## Signal recognition particle subunit SRP68 (CTHT_0033730) in Chaetomium thermophilum

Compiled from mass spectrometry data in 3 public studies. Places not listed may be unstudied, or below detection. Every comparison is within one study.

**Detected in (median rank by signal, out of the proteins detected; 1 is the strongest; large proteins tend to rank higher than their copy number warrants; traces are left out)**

• mycelium — #530 of 3700 (1 study)
• cultured cells — #1900 of 5000 (1 study)

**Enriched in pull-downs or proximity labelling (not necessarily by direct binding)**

• SND3-TwinStrep/CCDC47-FLAG pull-down vs wild-type control pull-down, both in the ribosome-pellet fraction, in ribosome-pellet fraction of anti-FLAG pull-downs from Chaetomium thermophilum membranes: quantified only in SND3/CCDC47 pellet (n=4)